**Scube3 – Signal peptide, CUB and EGF-like domain-containing protein 3, Mus musculus**

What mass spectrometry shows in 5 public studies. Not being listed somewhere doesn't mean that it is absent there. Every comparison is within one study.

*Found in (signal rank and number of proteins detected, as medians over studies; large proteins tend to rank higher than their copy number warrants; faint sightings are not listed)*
  thoracic aorta  no. 1400 of 7900 (1 study)
  podocytes  no. 2100 of 7400 (1 study)
  lung fibroblasts  no. 2600 of 7100 (1 study)
  aorta  no. 2700 of 4600 (2 studies, 2300 to 3100)

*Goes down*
  32 °C vs 37 °C, both in 350 mOsm/l medium — quiescent primary lung fibroblasts from mice, grown to confluence in culture — 1.4-fold (n=2)